# Protein content of cultured mouse cells with and without Acinetobacter baumannii infection (1 to 225 of 6302)

Acinetobacter baumannii is a Gram-negative opportunistic pathogen best known for drug-resistant hospital infections, and some strains can survive and replicate inside host cells. Cultured mouse cells were either left uninfected or infected with one of two A. baumannii strains, 389 or 803, and whole-cell lysates were analysed by data-independent label-free proteomics. This page pools all of these conditions and lists only the mouse proteins.

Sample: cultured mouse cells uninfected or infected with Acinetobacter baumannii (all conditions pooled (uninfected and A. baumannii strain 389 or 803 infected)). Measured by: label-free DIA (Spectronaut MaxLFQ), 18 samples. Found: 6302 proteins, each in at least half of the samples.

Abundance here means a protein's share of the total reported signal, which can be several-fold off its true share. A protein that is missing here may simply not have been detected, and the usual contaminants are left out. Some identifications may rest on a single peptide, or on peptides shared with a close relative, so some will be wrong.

Gene	Accession	Protein name	Abundance (%)
H4c1	P62806	Histone H4	3.2
H2ac4/H2ac6/H2ac7/…	C0HKE1	Histone H2A type 1-B	3.1
Pkm	P52480	Pyruvate kinase PKM	2.1
H2bc7/H2bc3/Hist1h2bp	P10853	Histone H2B type 1-F/J/L	2.1
Gapdh	P16858	Glyceraldehyde-3-phosphate dehydrogenase	1.5
Actb	P60710	Actin, cytoplasmic 1	1.5
Hspa8	P63017	Heat shock cognate 71 kDa protein	1.3
H3-5/H3-3a	P02301	Histone H3.3C	1.2
Vim	P20152	Vimentin	1.2
Eef1a1	P10126	Elongation factor 1-alpha 1	0.96
Hsp90ab1	P11499	Heat shock protein HSP 90-beta	0.84
H1-3	P43277	Histone H1.3	0.81
Pfn1	P62962	Profilin-1	0.75
Ubb/Ubc	P0CG49	Polyubiquitin-B	0.68
Ppia	P17742	Peptidyl-prolyl cis-trans isomerase A	0.67
Tubb5	P99024	Tubulin beta-5 chain	0.67
Tuba1a	P68369	Tubulin alpha-1A chain	0.65
Tuba4a	P68368	Tubulin alpha-4A chain	0.62
Lcp1	Q61233	Plastin-2	0.54
Tubb4b	P68372	Tubulin beta-4B chain	0.5
Trap1	Q9CQN1	Heat shock protein 75 kDa, mitochondrial	0.49
Aldoa	P05064	Fructose-bisphosphate aldolase A	0.48
Cfl1	P18760	Cofilin-1	0.47
Eno1	P17182	Alpha-enolase	0.46
Ldha	P06151	L-lactate dehydrogenase A chain	0.44
Ckb	Q04447	Creatine kinase B-type	0.41
Pgk1	P09411	Phosphoglycerate kinase 1	0.41
Hspa5	P20029	Endoplasmic reticulum chaperone BiP	0.4
Prdx1	P35700	Peroxiredoxin-1	0.4
Ahnak	E9Q616	AHNAK nucleoprotein (desmoyokin)	0.39
Slc25a5	P51881	ADP/ATP translocase 2	0.38
Anxa5	P48036	Annexin A5	0.37
Rps18	P62270	Small ribosomal subunit protein uS13	0.37
Eef2	P58252	Elongation factor 2	0.37
Rdx	P26043	Radixin	0.36
Pdia6	Q922R8	Protein disulfide-isomerase A6	0.35
Tpi1	P17751	Triosephosphate isomerase	0.35
Hnrnpa2b1	O88569	Heterogeneous nuclear ribonucleoproteins A2/B1	0.34
Calr	P14211	Calreticulin	0.32
H1-5	P43276	Histone H1.5	0.3
Hnrnpk	B2M1R6	Heterogeneous nuclear ribonucleoprotein K	0.3
Hsp90b1	P08113	Endoplasmin	0.29
Tagln2	Q9WVA4	Transgelin-2	0.29
Rpl27a	P14115	Large ribosomal subunit protein uL15	0.28
Rpsa	P14206	Small ribosomal subunit protein uS2	0.28
Rps28	P62858	Small ribosomal subunit protein eS28	0.27
Pgam1	Q9DBJ1	Phosphoglycerate mutase 1	0.27
Rps8	P62242	Small ribosomal subunit protein eS8	0.27
Capg	Q99LB4	capping protein (Actin filament), Gelsolin-like	0.27
Mdh2	P08249	Malate dehydrogenase, mitochondrial	0.27
Rack1	P68040	Small ribosomal subunit protein RACK1	0.27
Actc1	P68033	Actin, alpha cardiac muscle 1	0.26
Rps7	P62082	Small ribosomal subunit protein eS7	0.26
Ncl	P09405	Nucleolin	0.25
S100a4	P07091	Protein S100-A4	0.25
Rpl6	P47911	Large ribosomal subunit protein eL6	0.24
Eif4a2	P10630	Eukaryotic initiation factor 4A-II	0.24
Rps3	P62908	Small ribosomal subunit protein uS3	0.23
Rps16	P14131	Small ribosomal subunit protein uS9	0.23
Rps14	P62264	Small ribosomal subunit protein uS11	0.23
Arhgdia	Q99PT1	Rho GDP-dissociation inhibitor 1	0.22
H1-4	P43274	Histone H1.4	0.22
Rpl18	P35980	Large ribosomal subunit protein eL18	0.22
Clic1	Q9Z1Q5	Chloride intracellular channel protein 1	0.21
Eno3	P21550	Beta-enolase	0.21
Pdia3	P27773	Protein disulfide-isomerase A3	0.21
Rpl13	P47963	Large ribosomal subunit protein eL13	0.2
Rplp0	P14869	Large ribosomal subunit protein uL10	0.2
Atp5f1b	P56480	ATP synthase F(1) complex catalytic subunit beta, mitochondrial	0.2
Lgals1	P16045	Galectin-1	0.2
Npm1	Q61937	Nucleophosmin	0.19
Tpm3	E9Q7Q3	Tropomyosin 3, gamma	0.19
Nme1	P15532	Nucleoside diphosphate kinase A	0.19
Ctsd	P18242	Cathepsin D	0.19
Atp5f1a	Q03265	ATP synthase F(1) complex subunit alpha, mitochondrial	0.19
Coro1a	O89053	Coronin-1A	0.19
Aprt	P08030	Adenine phosphoribosyltransferase	0.19
Txn	P10639	Thioredoxin	0.18
Lgals3	P16110	Galectin-3	0.18
Rps5	P97461	Small ribosomal subunit protein uS7	0.18
Rps10	P63325	Small ribosomal subunit protein eS10	0.17
Rps25	P62852	Small ribosomal subunit protein eS25	0.17
Rpl27	P61358	Large ribosomal subunit protein eL27	0.17
P4hb	P09103	Protein disulfide-isomerase	0.17
Rac2	Q05144	Ras-related C3 botulinum toxin substrate 2	0.17
Hsp90aa1	P07901	Heat shock protein HSP 90-alpha	0.17
Ywhab	Q9CQV8	14-3-3 protein beta/alpha	0.17
Hnrnpu	Q8VEK3	Heterogeneous nuclear ribonucleoprotein U	0.17
Tkt	P40142	Transketolase	0.17
Rplp1	P47955	Large ribosomal subunit protein P1	0.17
Ywhaz	P63101	14-3-3 protein zeta/delta	0.16
Lmna	P48678	Prelamin-A/C	0.16
Hspd1	P63038	60 kDa heat shock protein, mitochondrial	0.16
Rps4x	P62702	Small ribosomal subunit protein eS4	0.16
Rpl11	Q9CXW4	Large ribosomal subunit protein uL5	0.16
Anxa2	P07356	Annexin A2	0.16
Flna	Q8BTM8	Filamin-A	0.16
Rpl14	Q9CR57	Large ribosomal subunit protein eL14	0.16
Cotl1	Q9CQI6	Coactosin-like protein	0.16
Rpl12	P35979	Large ribosomal subunit protein uL11	0.16
Rpl7a	P12970	Large ribosomal subunit protein eL8	0.15
Prdx4	O08807	Peroxiredoxin-4	0.15
Hspe1	Q64433	10 kDa heat shock protein, mitochondrial	0.15
Pgd	Q9DCD0	6-phosphogluconate dehydrogenase, decarboxylating	0.15
Pabpc1	P29341	Polyadenylate-binding protein 1	0.15
Arpc4	P59999	Actin-related protein 2/3 complex subunit 4	0.15
Hnrnpab	Q99020	Heterogeneous nuclear ribonucleoprotein A/B	0.14
G6pdx	Q00612	Glucose-6-phosphate 1-dehydrogenase X	0.14
Ran	P62827	GTP-binding nuclear protein Ran	0.14
Actn4	P57780	Alpha-actinin-4	0.14
Actbl2	Q8BFZ3	Beta-actin-like protein 2	0.14
Canx	P35564	Calnexin	0.14
Hnrnpa1	P49312	Heterogeneous nuclear ribonucleoprotein A1	0.14
Hspa9	P38647	Stress-70 protein, mitochondrial	0.14
Lsp1	P19973	Lymphocyte-specific protein 1	0.14
Cltc	Q68FD5	Clathrin heavy chain 1	0.14
Myh9	Q8VDD5	Myosin-9	0.14
Anxa1	P10107	Annexin A1	0.13
Eef1g	Q9D8N0	Elongation factor 1-gamma	0.13
Mif	P34884	Macrophage migration inhibitory factor	0.13
Rplp2	P99027	Large ribosomal subunit protein P2	0.13
Pcbp1	P60335	Poly(rC)-binding protein 1	0.13
Gpi	P06745	Glucose-6-phosphate isomerase	0.13
Eif4a1	P60843	Eukaryotic initiation factor 4A-I	0.13
Naca	P70670	Nascent polypeptide-associated complex subunit alpha, muscle-specific form	0.13
Tpm1	G5E8R2	Tropomyosin 1, alpha	0.13
Pcbp2	Q61990	Poly(rC)-binding protein 2	0.13
Akr1b1	P45376	Aldo-keto reductase family 1 member B1	0.13
Gnai2	P08752	Guanine nucleotide-binding protein G(i) subunit alpha-2	0.13
Hnrnpa3	Q8BG05	Heterogeneous nuclear ribonucleoprotein A3	0.13
Rps6	P62754	Small ribosomal subunit protein eS6	0.12
Rpl3	P27659	Large ribosomal subunit protein uL3	0.12
Rps15a	P62245	Small ribosomal subunit protein uS8	0.12
Rpl22	P67984	Large ribosomal subunit protein eL22	0.12
Cdc42	P60766	Cell division control protein 42 homolog	0.12
Ctsb	P10605	Cathepsin B	0.12
Eef1b	O70251	Elongation factor 1-beta	0.12
Cct4	P80315	T-complex protein 1 subunit delta	0.12
Rps9	Q6ZWN5	Small ribosomal subunit protein uS4	0.12
Eef1d	P57776	Elongation factor 1-delta	0.12
Rps19	Q9CZX8	Small ribosomal subunit protein eS19	0.12
Rab7a	P51150	Ras-related protein Rab-7a	0.12
Cct8	P42932	T-complex protein 1 subunit theta	0.12
Rpl24	Q8BP67	Large ribosomal subunit protein eL24	0.12
Rpl23a	P62751	Large ribosomal subunit protein uL23	0.12
Cct3	P80318	T-complex protein 1 subunit gamma	0.12
Rps2	P25444	Small ribosomal subunit protein uS5	0.12
Vcp	Q01853	Transitional endoplasmic reticulum ATPase	0.11
Cap1	P40124	Adenylyl cyclase-associated protein 1	0.11
Rps3a	P97351	Small ribosomal subunit protein eS1	0.11
Fabp5	Q05816	Fatty acid-binding protein 5	0.11
Taldo1	Q93092	Transaldolase	0.11
Rpl26	P61255	Large ribosomal subunit protein uL24	0.11
Msn	P26041	Moesin	0.11
Myl12b	Q3THE2	Myosin regulatory light chain 12B	0.11
Rps13	P62301	Small ribosomal subunit protein uS15	0.11
Rps12	P63323	Small ribosomal subunit protein eS12	0.11
Rpl7	P14148	Large ribosomal subunit protein uL30	0.11
Ddx5	Q61656	Probable ATP-dependent RNA helicase DDX5	0.11
Hnrnpd	Q60668	Heterogeneous nuclear ribonucleoprotein D0	0.11
Rpl31	P62900	Large ribosomal subunit protein eL31	0.11
Rpl23	P62830	Large ribosomal subunit protein uL14	0.11
Cndp2	Q9D1A2	Cytosolic non-specific dipeptidase	0.1
Rpl36	P47964	Large ribosomal subunit protein eL36	0.1
Rnh1	Q91VI7	Ribonuclease inhibitor	0.1
Ahcy	P50247	Adenosylhomocysteinase	0.1
Slc25a4	P48962	ADP/ATP translocase 1	0.1
Rpl10a	A0A3B2WBL1	Ribosomal protein	0.1
Cct2	P80314	T-complex protein 1 subunit beta	0.099
Mdh1	P14152	Malate dehydrogenase, cytoplasmic	0.099
Psma7	Q9Z2U0	Proteasome subunit alpha type-7	0.099
Hnrnpf	Q9Z2X1	Heterogeneous nuclear ribonucleoprotein F	0.099
Rpl13a	P19253	Large ribosomal subunit protein uL13	0.099
Ywhae	P62259	14-3-3 protein epsilon	0.098
Got2	P05202	Aspartate aminotransferase, mitochondrial	0.098
Pcna	P17918	Proliferating cell nuclear antigen	0.098
Ddx39a	Q8VDW0	ATP-dependent RNA helicase DDX39A	0.098
Cs	Q9CZU6	Citrate synthase, mitochondrial	0.098
Rpl15	Q9CZM2	Large ribosomal subunit protein eL15	0.097
Atp1a1	Q8VDN2	Sodium/potassium-transporting ATPase subunit alpha-1	0.097
Tln1	P26039	Talin-1	0.096
Tcp1	P11983	T-complex protein 1 subunit alpha	0.096
Rps24	P62849	Small ribosomal subunit protein eS24	0.095
Lrrc59	Q922Q8	Leucine-rich repeat-containing protein 59	0.095
H2az1/H2az2	P0C0S6	Histone H2A.Z	0.095
Rpl30	P62889	Large ribosomal subunit protein eL30	0.095
Trim28	Q62318	Transcription intermediary factor 1-beta	0.095
Anxa3	O35639	Annexin A3	0.093
Eif5a	P63242	Eukaryotic translation initiation factor 5A-1	0.093
Ptpn6	P29351	Tyrosine-protein phosphatase non-receptor type 6	0.092
Arpc5	Q9CPW4	Actin-related protein 2/3 complex subunit 5	0.092
Rap1a	P62835	Ras-related protein Rap-1A	0.09
Rpl4	Q9D8E6	Large ribosomal subunit protein uL4	0.088
Rps23	P62267	Small ribosomal subunit protein uS12	0.088
Ftl1	P29391	Ferritin light chain 1	0.088
Stmn1	P54227	Stathmin	0.088
Rpl5	P47962	Large ribosomal subunit protein uL18	0.087
Aco2	Q99KI0	Aconitate hydratase, mitochondrial	0.087
Rtn4	Q99P72	Reticulon-4	0.086
Vdac2	Q60930	Non-selective voltage-gated ion channel VDAC2	0.086
Gdi2	Q61598	Rab GDP dissociation inhibitor beta	0.086
Rab11b	P46638	Ras-related protein Rab-11B	0.085
H1-1	P43275	Histone H1.1	0.084
Phb1	P67778	Prohibitin 1	0.084
Wdr1	O88342	WD repeat-containing protein 1	0.083
Hint1	P70349	Adenosine 5'-monophosphoramidase HINT1	0.083
Actr3	Q99JY9	Actin-related protein 3	0.082
Fau	P62862	Ubiquitin-like FUBI-ribosomal protein eS30 fusion protein	0.081
Eif4a3	Q91VC3	Eukaryotic initiation factor 4A-III	0.081
Idh1	O88844	Isocitrate dehydrogenase [NADP] cytoplasmic	0.081
Arhgdib	Q61599	Rho GDP-dissociation inhibitor 2	0.08
Set	Q9EQU5	Protein SET	0.08
Rpn1	Q91YQ5	Dolichyl-diphosphooligosaccharide--protein glycosyltransferase subunit 1	0.079
Ttn	A0A5K1VVQ9	Titin	0.079
Psat1	Q99K85	Phosphoserine aminotransferase	0.079
Fermt3	Q8K1B8	Fermitin family homolog 3	0.079
Rpl17	Q9CPR4	Large ribosomal subunit protein uL22	0.078
Capza1	Q5RKN9	F-actin-capping protein subunit alpha	0.078
Prdx6	O08709	Peroxiredoxin-6	0.078
Fasn	P19096	Fatty acid synthase	0.078
Rps20	P60867	Small ribosomal subunit protein uS10	0.078
Rpl18a	P62717	Large ribosomal subunit protein eL20	0.077
Nap1l1	P28656	Nucleosome assembly protein 1-like 1	0.077
Atic	Q9CWJ9	Bifunctional purine biosynthesis protein ATIC	0.077
Ptbp1	P17225	Polypyrimidine tract-binding protein 1	0.076

Histones, glycolytic enzymes such as pyruvate kinase, GAPDH and enolase, cytoskeletal proteins and chaperones lead the list, as expected for whole cultured cells. Plastin-2 (Lcp1) and macrophage-capping protein (Capg) rank high; both are typical of leukocytes, which suggests the host cells are of immune origin. Because infected and uninfected samples are pooled, the ranking does not show any effect of infection.